PC 15:1_18:1

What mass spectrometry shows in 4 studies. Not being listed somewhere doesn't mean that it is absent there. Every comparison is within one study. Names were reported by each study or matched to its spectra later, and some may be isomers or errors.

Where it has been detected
- dedifferentiated liposarcoma cells (Homo sapiens) | 1 study
- U2OS cells (Homo sapiens) | 1 study
- blood (Homo sapiens) | 1 study
- liver (Mus musculus) | 1 study
- liver tumor (Mus musculus) | 1 study

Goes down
- dimerizer (24 h) vs untreated, in human U2OS osteosarcoma cells expressing Dmr-PERK: 2.2× (n=3)